Title: CCAAT-binding transcription factor subunit AAB-1 (aab-1) in Neurospora crassa

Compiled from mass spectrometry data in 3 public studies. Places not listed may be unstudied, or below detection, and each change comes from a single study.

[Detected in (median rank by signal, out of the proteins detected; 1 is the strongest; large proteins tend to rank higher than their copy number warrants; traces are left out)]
cultured cells  no. 1400 of 3200 (2 studies, 1400 to 1500)
conidia  no. 1800 of 3600 (1 study)
mycelium  no. 2100 of 3600 (1 study)